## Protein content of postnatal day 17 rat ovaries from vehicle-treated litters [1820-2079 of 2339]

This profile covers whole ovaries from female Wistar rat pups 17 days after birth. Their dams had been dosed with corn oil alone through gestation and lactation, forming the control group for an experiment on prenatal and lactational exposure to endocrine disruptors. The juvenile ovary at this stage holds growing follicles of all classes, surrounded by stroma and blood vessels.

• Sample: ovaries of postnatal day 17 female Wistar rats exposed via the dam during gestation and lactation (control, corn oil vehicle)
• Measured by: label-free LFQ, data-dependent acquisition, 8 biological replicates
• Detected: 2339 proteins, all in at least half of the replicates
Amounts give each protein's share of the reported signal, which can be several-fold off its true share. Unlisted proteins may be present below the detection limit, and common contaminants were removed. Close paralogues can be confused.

• DnaJ homolog subfamily C member 17 (Dnajc17) [21 ppm, detected in 5 of 8]
• Kinesin-like protein (Kif13b) [21 ppm]
• Ribose-phosphate pyrophosphokinase 1 (Prps1) [21 ppm]
• Dihydrolipoamide acetyltransferase component of pyruvate dehydrogenase complex (Dbt) [21 ppm]
• Biotinidase (Btd) [21 ppm]
• STE20/SPS1-related proline-alanine-rich protein kinase (Stk39) [21 ppm]
• Aminopeptidase N (Anpep) [21 ppm]
• NADH dehydrogenase [ubiquinone] 1 alpha subcomplex subunit 6 (Ndufa6) [21 ppm]
• Queuosine 5'-phosphate N-glycosylase/hydrolase (Qng1) [21 ppm]
• 3'-phosphoadenosine 5'-phosphosulfate synthase 2 (Papss2) [21 ppm]
• Holocytochrome c-type synthase (Hccs) [21 ppm]
• Mrps36 [21 ppm]
• Beta-catenin-like protein 1 (Ctnnbl1) [21 ppm]
• Tuftelin-interacting protein 11 (Tfip11) [21 ppm]
• Cytochrome c oxidase subunit 7A2, mitochondrial (Cox7a2) [21 ppm, detected in 7 of 8]
• Exportin-5 (Xpo5) [21 ppm, detected in 7 of 8]
• FAS-associated factor 2 (Faf2) [21 ppm, detected in 7 of 8]
• Golgi SNAP receptor complex member 2 (Gosr2) [21 ppm]
• Mitochondrial antiviral-signaling protein (Mavs) [21 ppm, detected in 7 of 8]
• ATP-dependent RNA helicase DHX29 (Dhx29) [21 ppm, detected in 7 of 8]
• Lage3 [21 ppm]
• Glucosamine-6-phosphate isomerase (Gnpda1) [21 ppm]
• Class I histocompatibility antigen, Non-RT1.A alpha-1 chain (RT1-Aw2) [21 ppm]
• Arf-GAP with coiled-coil, ANK repeat and PH domain-containing protein 2 (Acap2) [21 ppm, detected in 6 of 8]
• Metaxin-1 (Mtx1) [21 ppm]
• Glutathione S-transferase kappa 1 (Gstk1) [21 ppm]
• Acyl-CoA synthetase short-chain family member 3, mitochondrial (Acss3) [21 ppm, detected in 7 of 8]
• SH3 and PX domains 2B (Sh3pxd2b) [20 ppm, detected in 6 of 8]
• Haptoglobin (Hp) [20 ppm]
• Cell division cycle protein 23 homolog (Cdc23) [20 ppm]
• Phosphatidylinositol 5-phosphate 4-kinase type-2 gamma (Pip4k2c) [20 ppm]
• Cullin-5 (Cul5) [20 ppm, detected in 7 of 8]
• Leucine rich repeat containing 40 (Lrrc40) [20 ppm]
• Glutamate--cysteine ligase catalytic subunit (Gclc) [20 ppm]
• Basement membrane-specific heparan sulfate proteoglycan core protein (Lama1) [20 ppm]
• Nucleoporin 214 (Nup214) [20 ppm]
• Sorbin and SH3 domain-containing protein 2 (Sorbs2) [20 ppm, detected in 7 of 8]
• Protein FAM136A (Fam136a) [20 ppm]
• Serine/threonine-protein phosphatase CPPED1 (Cpped1) [20 ppm, detected in 6 of 8]
• Short/branched chain specific acyl-CoA dehydrogenase, mitochondrial (Acadsb) [20 ppm, detected in 7 of 8]
• Cap-specific mRNA (nucleoside-2'-O-)-methyltransferase 1 (Cmtr1) [20 ppm]
• Musashi RNA-binding protein 2 (Msi2) [20 ppm]
• Cytoplasmic dynein 1 light intermediate chain 2 (Dync1li2) [20 ppm]
• Desmoglein-4 (Dsg4) [20 ppm]
• Gasdermin D (Gsdmd) [20 ppm]
• Vitronectin (Vtn) [20 ppm]
• NADH-cytochrome b5 reductase 1 (Cyb5r1) [20 ppm]
• SWI/SNF-related matrix-associated actin-dependent regulator of chromatin subfamily B member 1 (Smarcb1) [20 ppm]
• Prefoldin subunit 1 (Pfdn1) [20 ppm, detected in 7 of 8]
• Ribosome biogenesis protein BRX1 homolog (Brix1) [20 ppm, detected in 7 of 8]
• Vbp1 [20 ppm]
• Protein disulfide isomerase Creld2 (Creld2) [20 ppm]
• Pyrroline-5-carboxylate reductase 2 (Pycr2) [20 ppm]
• PDZ and LIM domain protein 5 (Pdlim5) [19 ppm]
• Dehydrogenase/reductase SDR family member 4 (Dhrs4) [19 ppm]
• Transcription factor A, mitochondrial (Tfam) [19 ppm]
• Transcription and mRNA export factor ENY2 (Eny2) [19 ppm]
• Beta-2-syntrophin (Sntb2) [19 ppm]
• Deoxynucleoside triphosphate triphosphohydrolase SAMHD1 (Samhd1) [19 ppm]
• Sodium/potassium-transporting ATPase subunit beta-3 (Atp1b3) [19 ppm, detected in 7 of 8]
• DnaJ heat shock protein family (Hsp40) member B1 (Dnajb1) [19 ppm]
• mRNA export factor (Rae1) [19 ppm]
• H/ACA ribonucleoprotein complex subunit 3 (Nop10) [19 ppm]
• Nuclear pore complex protein Nup153 (Nup153) [19 ppm, detected in 7 of 8]
• Mitochondrial carrier homolog 2 (Mtch2) [19 ppm]
• Pre-B-cell leukemia transcription factor 1 (Pbx1) [19 ppm]
• COP9 signalosome complex subunit 6 (Cops6) [19 ppm]
• Serine/threonine-protein phosphatase PP1-gamma catalytic subunit (Ppp1cc) [19 ppm]
• Snx9 [19 ppm]
• Pleckstrin homology domain containing O2 (Plekho2) [19 ppm]
• Negative elongation factor complex member B (Nelfb) [19 ppm]
• Huwe1 [19 ppm, detected in 7 of 8]
• Enhancer of mRNA-decapping protein 4 (Edc4) [19 ppm]
• Dr1-associated corepressor (Drap1) [19 ppm]
• Ribosome-binding protein 1 (Rrbp1) [19 ppm]
• Myc box-dependent-interacting protein 1 (Bin1) [19 ppm]
• Eukaryotic translation initiation factor 1B (Eif1b) [19 ppm]
• Lysosomal acid lipase/cholesteryl ester hydrolase (Lipa) [19 ppm, detected in 6 of 8]
• Signal transducer and activator of transcription (Stat1) [18 ppm]
• Aldh18a1 [18 ppm]
• Protein Dr1 (Dr1) [18 ppm, detected in 6 of 8]
• Coiled-coil-helix-coiled-coil-helix domain containing 3 (Chchd3) [18 ppm]
• VPS35 endosomal protein-sorting factor-like (Vps35l) [18 ppm]
• RAC-beta serine/threonine-protein kinase (Akt2) [18 ppm, detected in 6 of 8]
• Deoxyguanosine kinase (Dguok) [18 ppm, detected in 7 of 8]
• Polypyrimidine tract-binding protein 2 (Ptbp2) [18 ppm, detected in 6 of 8]
• Nuclear factor 1 (Nfib) [18 ppm]
• E3 ubiquitin-protein ligase TRIM33 (Trim33) [18 ppm]
• ATP-dependent DNA helicase Q1 (Recql) [18 ppm]
• Stromal cell-derived factor 2-like 1 (Sdf2l1) [18 ppm]
• Phosphatidylinositol 3-kinase regulatory subunit alpha (Pik3r1) [18 ppm]
• Gid8 [18 ppm, detected in 7 of 8]
• Neprilysin (Mme) [18 ppm, detected in 7 of 8]
• Peptidyl-prolyl cis-trans isomerase FKBP8 (Fkbp8) [18 ppm]
• Gamma-glutamylaminecyclotransferase (Ggact) [18 ppm]
• NudC domain-containing protein 2 (Nudcd2) [18 ppm]
• E3 ubiquitin-protein ligase CHIP (Stub1) [18 ppm, detected in 7 of 8]
• Ectonucleoside triphosphate diphosphohydrolase 5 (Entpd5) [18 ppm, detected in 7 of 8]
• Vacuolar protein sorting-associated protein 26C (Vps26c) [18 ppm, detected in 5 of 8]
• Death-inducer obliterator 1 (Dido1) [18 ppm]
• Transmembrane protein 126A (Tmem126a) [18 ppm]
• Citramalyl-CoA lyase, mitochondrial (Clybl) [18 ppm, detected in 6 of 8]
• Ubiquinone biosynthesis monooxygenase COQ6, mitochondrial (Coq6) [18 ppm]
• Nuclear cap-binding protein subunit 1 (Ncbp1) [18 ppm]
• Protein farnesyltransferase subunit beta (Fntb) [18 ppm, detected in 7 of 8]
• Immunoglobulin-binding protein 1 (Igbp1) [17 ppm]
• 26S proteasome non-ATPase regulatory subunit 9 (Psmd9) [17 ppm]
• Small ribosomal subunit protein eS27 (Rps27) [17 ppm]
• Plexin-A4 (Plxna4) [17 ppm, detected in 6 of 8]
• IST1 homolog (Ist1) [17 ppm, detected in 6 of 8]
• Leucine-rich repeat-containing protein 41 (Lrrc41) [17 ppm]
• Mrps9 [17 ppm]
• Succinate dehydrogenase cytochrome b560 subunit, mitochondrial (Sdhc) [17 ppm]
• LIM and senescent cell antigen-like-containing domain protein (Lims1) [17 ppm]
• RNA-binding protein 45 (Rbm45) [17 ppm, detected in 7 of 8]
• Nuclear receptor coactivator 5 (Ncoa5) [17 ppm, detected in 7 of 8]
• Ankyrin repeat and MYND domain containing 2 (Ankmy2) [17 ppm]
• Ribonuclease 4 (Rnase4) [17 ppm]
• DNA mismatch repair protein Msh2 (Msh2) [17 ppm]
• Translin (Tsn) [17 ppm, detected in 7 of 8]
• GTP-binding protein 4 (Gtpbp4) [17 ppm]
• Exopolyphosphatase PRUNE1 (Prune1) [17 ppm]
• Fumarylacetoacetase (Fah) [17 ppm, detected in 4 of 8]
• Exosome complex component 10 (Exosc10) [17 ppm]
• Phosphate regulating endopeptidase X-linked (Phex) [17 ppm]
• Transcription factor GATA-4 (Gata4) [17 ppm]
• Legumain (Lgmn) [17 ppm, detected in 7 of 8]
• D-tyrosyl-tRNA(Tyr) deacylase (Dtd1) [16 ppm]
• Actin nucleation-promoting factor WASL (Wasl) [16 ppm]
• Inhibitor of carbonic anhydrase (Inhca) [16 ppm]
• Signal peptidase complex subunit 3 (Spcs3) [16 ppm]
• Toll-interacting protein (Tollip) [16 ppm]
• Glycogen phosphorylase, liver form (Pygl) [16 ppm]
• Peroxisomal carnitine O-octanoyltransferase (Crot) [16 ppm, detected in 7 of 8]
• Inner nuclear membrane protein Man1 (Lemd3) [16 ppm, detected in 7 of 8]
• protein-ribulosamine 3-kinase (Fn3krp) [16 ppm]
• Cysteine sulfinic acid decarboxylase (Csad) [16 ppm, detected in 6 of 8]
• Oxysterol-binding protein-related protein 1 (Osbpl1a) [16 ppm, detected in 7 of 8]
• Exosome complex exonuclease RRP44 (Dis3) [16 ppm, detected in 7 of 8]
• Meis1 protein (Meis1) [16 ppm, detected in 7 of 8]
• ATP-dependent DNA/RNA helicase DHX36 (Dhx36) [16 ppm]
• Dephospho-CoA kinase domain-containing protein (Dcakd) [16 ppm, detected in 7 of 8]
• Small ribosomal subunit protein mS39 (Ptcd3) [16 ppm, detected in 5 of 8]
• Thioredoxin-related transmembrane protein 4 (Tmx4) [16 ppm, detected in 5 of 8]
• Propionyl-CoA carboxylase alpha chain, mitochondrial (Pcca) [16 ppm]
• Serine dehydratase-like (Sdsl) [16 ppm]
• Ubiquinone biosynthesis protein COQ9, mitochondrial (Coq9) [16 ppm, detected in 7 of 8]
• Family with sequence similarity 114, member A2 (Fam114a2) [16 ppm]
• Gmppb [15 ppm, detected in 7 of 8]
• Beta-1,4-galactosyltransferase (B4galt1) [15 ppm]
• Potassium channel tetramerization domain containing 14 (Kctd14) [15 ppm, detected in 6 of 8]
• 5-hydroxymethyl-dUMP N-hydrolase (Dnph1) [15 ppm]
• Cleavage and polyadenylation specificity factor subunit 2 (Cpsf2) [15 ppm]
• Perilipin-1 (Plin1) [15 ppm, detected in 4 of 8]
• Torsin-1A-interacting protein 1 (Tor1aip1) [15 ppm]
• Atlastin-3 (Atl3) [15 ppm, detected in 5 of 8]
• NADH dehydrogenase [ubiquinone] 1 alpha subcomplex subunit 2 (Ndufa2) [15 ppm]
• mitogen-activated protein kinase kinase (Map2k3) [15 ppm, detected in 7 of 8]
• Wings apart-like protein homolog (Wapl) [15 ppm, detected in 7 of 8]
• Ac1164 (Pdhx) [15 ppm, detected in 7 of 8]
• Nardilysin (Nrdc) [15 ppm]
• Gem-associated protein 5 (Gemin5) [15 ppm]
• Plectin (Plec) [15 ppm, detected in 6 of 8]
• Pleiotropic regulator 1 (Plrg1) [15 ppm]
• EGF-containing fibulin-like extracellular matrix protein 1 (Efemp1) [14 ppm, detected in 7 of 8]
• Disks large-associated protein 4 (Dlgap4) [14 ppm]
• Protein transport protein sec16 (Sec16a) [14 ppm, detected in 7 of 8]
• Tubulin alpha-3 chain (Tuba3a) [14 ppm, detected in 7 of 8]
• Vwa8 [14 ppm]
• Ribonuclease L (Rnasel) [14 ppm, detected in 7 of 8]
• COUP transcription factor 2 (Nr2f2) [14 ppm]
• Sideroflexin-1 (Sfxn1) [14 ppm]
• Neuroplastin (Nptn) [14 ppm]
• Cbx5 protein (Cbx5) [14 ppm]
• Methylthioribulose-1-phosphate dehydratase (Apip) [14 ppm]
• Trimethyllysine dioxygenase, mitochondrial (Tmlhe) [14 ppm, detected in 7 of 8]
• U1 small nuclear ribonucleoprotein C (Snrpc) [14 ppm]
• peptidyl-tRNA hydrolase (Ptrhd1) [14 ppm, detected in 6 of 8]
• Alpha-1-inhibitor 3 (A1i3) [14 ppm]
• Poly(A) binding protein interacting protein 1 (Paip1) [14 ppm]
• Transducin beta-like protein 3 (Tbl3) [14 ppm]
• Parafibromin (Cdc73) [14 ppm]
• CLIP-associating protein 2 (Clasp2) [14 ppm]
• Microtubule-associated protein 1S (Map1s) [14 ppm]
• Nol11 [14 ppm]
• Steroid receptor RNA activator 1 (Sra1) [14 ppm]
• Thioredoxin-like protein (Txnl4a) [14 ppm, detected in 7 of 8]
• Transportin 3 (Tnpo3) [14 ppm, detected in 6 of 8]
• Drebrin (Dbn1) [14 ppm]
• Splicing factor 3b, subunit 2 (Sf3b2) [14 ppm, detected in 6 of 8]
• CST complex subunit CTC1 (Ctc1) [14 ppm]
• Nuclear factor NF-kappa-B p105 subunit (Nfkb1) [14 ppm]
• WD repeat domain 11 (Wdr11) [14 ppm, detected in 7 of 8]
• Sphingosine-1-phosphate lyase 1 (Sgpl1) [14 ppm]
• EKC/KEOPS complex subunit Tprkb (Tprkb) [14 ppm]
• Programmed cell death protein 10 (Pdcd10) [14 ppm]
• Oocyte expressed protein (Ooep) [14 ppm, detected in 7 of 8]
• Protein phosphatase methylesterase 1 (Ppme1) [14 ppm, detected in 6 of 8]
• Cyclin-dependent kinases regulatory subunit (LOC100362620) [14 ppm, detected in 5 of 8]
• Plexin B2 (Plxnb2) [14 ppm]
• Mitochondrial-processing peptidase subunit beta (Pmpcb) [14 ppm, detected in 7 of 8]
• YTH domain-containing family protein (Ythdf3) [14 ppm]
• Zinc finger CCCH domain-containing protein 15 (Zc3h15) [13 ppm]
• Protein canopy homolog 3 (Cnpy3) [13 ppm]
• Acid phosphatase 6, lysophosphatidic (Acp6) [13 ppm]
• MOB kinase activator 1A (Mob1a) [13 ppm]
• Protein phosphatase 6, regulatory subunit 3 (Ppp6r3) [13 ppm, detected in 7 of 8]
• Ras-related protein Rap-1A (Rap1a) [13 ppm]
• Phosphoglucomutase 2-like 1 (Pgm2l1) [13 ppm, detected in 7 of 8]
• Ubiquitin-conjugating enzyme E2 Z (Ube2z) [13 ppm, detected in 7 of 8]
• TRPM8 channel associated factor 2C (Tcaf2c) [13 ppm, detected in 7 of 8]
• Dynactin 3-like 1 (Dctn3) [13 ppm]
• Protein LZIC (Lzic) [13 ppm, detected in 7 of 8]
• Phosphatidylinositol transfer protein beta isoform (Pitpnb) [13 ppm]
• Protein pelota homolog (Pelo) [13 ppm, detected in 7 of 8]
• Bcs1l [13 ppm, detected in 7 of 8]
• Focal adhesion kinase 1 (Ptk2) [13 ppm, detected in 5 of 8]
• Dystrophin Dp71ab (Dmd) [13 ppm]
• Coiled-coil domain-containing protein 22 (Ccdc22) [13 ppm, detected in 7 of 8]
• Cullin-1 (Cul1) [13 ppm]
• Protein CMSS1 (Cmss1) [13 ppm]
• X-ray repair cross-complementing protein 6 (Xrcc6) [13 ppm, detected in 7 of 8]
• NIF3-like protein 1 (Nif3l1) [13 ppm, detected in 6 of 8]
• Parp3 [13 ppm, detected in 7 of 8]
• Metastasis-associated protein MTA1 (Mta1) [13 ppm]
• 4'-phosphopantetheine phosphatase (Pank4) [13 ppm]
• Ribosome maturation protein SBDS (Sbds) [13 ppm, detected in 7 of 8]
• Strn4 [13 ppm]
• Ubiquitin conjugation factor E4 (Ube4b) [13 ppm]
• Vacuolar protein-sorting-associated protein 25 (Vps25) [13 ppm]
• GTP-binding protein 1 (Gtpbp1) [13 ppm]
• Sorting nexin 4 (Snx4) [13 ppm]
• Clusterin (Clu) [13 ppm]
• small monomeric GTPase (Rab10) [13 ppm]
• Peptidyl-prolyl cis-trans isomerase (Ppih) [12 ppm]
• Small ribosomal subunit protein bS16m (Mrps16) [12 ppm, detected in 5 of 8]
• Atlastin GTPase 2 (Atl2) [12 ppm, detected in 7 of 8]
• Complement C5 (C5) [12 ppm, detected in 7 of 8]
• Mitochondrial ribosomal protein S22 (Mrps22) [12 ppm, detected in 7 of 8]
• Guanine nucleotide-binding protein G(s) subunit alpha isoforms short (Gnas) [12 ppm]
• B3galtl [12 ppm]
• Mrpl47 [12 ppm]
• Radixin (Rdx) [12 ppm, detected in 5 of 8]
• Transportin 2 (Tnpo2) [12 ppm, detected in 5 of 8]
• Elongation factor G, mitochondrial (Gfm1) [12 ppm, detected in 7 of 8]
• Rab3 GTPase-activating protein non-catalytic subunit (Rab3gap2) [12 ppm, detected in 7 of 8]
• Microfibril associated protein 2 (Mfap2) [12 ppm]
• Serine/threonine-protein kinase MRCK beta (Cdc42bpb) [12 ppm, detected in 7 of 8]
• Coagulation factor XII (F12) [12 ppm, detected in 7 of 8]
• OCIA domain containing 2 (Ociad2) [12 ppm, detected in 5 of 8]
• Sad1 and UNC84 domain containing 2 (Sun2) [12 ppm, detected in 6 of 8]
• Sarcolemma associated protein (Slmap) [12 ppm, detected in 7 of 8]
• Selenoprotein F (Selenof) [12 ppm]
• N-alpha-acetyltransferase 11 (Naa11) [12 ppm, detected in 7 of 8]
• Ring finger protein 213 (Rnf213) [12 ppm, detected in 7 of 8]
• Y box binding protein 3 (Ybx3) [12 ppm]
• Mitochondrial import receptor subunit TOM34 (Tomm34) [12 ppm, detected in 7 of 8]
• 5'-(N(7)-methylguanosine 5'-triphospho)-[mRNA] hydrolase (Dcp1a) [12 ppm]
• Ankyrin repeat domain 13a (Ankrd13a) [12 ppm]
• GA binding protein transcription factor subunit alpha (Gabpa) [12 ppm]